rnhB – Ribonuclease HII in Pseudomonas putida

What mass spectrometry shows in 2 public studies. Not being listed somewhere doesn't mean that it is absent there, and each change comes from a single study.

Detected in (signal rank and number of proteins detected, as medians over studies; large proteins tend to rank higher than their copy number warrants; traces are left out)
• cultured cells | rank 1800 of 2600 (1 study)

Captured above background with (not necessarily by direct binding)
• PQQ8 probe vs native PQQ [Pseudomonas putida KT2440 cells labeled in situ and enriched on streptavidin]: quantified only in PQQ8 probe (n=4)
• PQQ2 probe vs native PQQ [Pseudomonas putida KT2440 cells labeled in situ and enriched on streptavidin]: quantified only in PQQ2 probe (n=4)
• PQQ4 probe vs native PQQ [Pseudomonas putida KT2440 cells labeled in situ and enriched on streptavidin]: quantified only in PQQ4 probe (n=4)